Title: Plasmodium berghei PBANKA_1360300 – DNA/RNA-binding protein Alba 4, putative

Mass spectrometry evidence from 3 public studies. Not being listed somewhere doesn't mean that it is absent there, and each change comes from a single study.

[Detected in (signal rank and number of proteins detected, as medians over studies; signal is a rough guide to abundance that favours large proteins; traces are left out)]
* zygotes; no. 24 of 1200 (1 study)
* schizonts; no. 130 of 1800 (1 study)
* salivary gland (Anopheles gambiae with Plasmodium berghei); no. 1700 of 3000 (1 study)

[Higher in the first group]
* Plasmodium berghei infection vs uninfected [salivary glands of adult female Anopheles gambiae mosquitoes]: quantified only in P. berghei infected (n=3)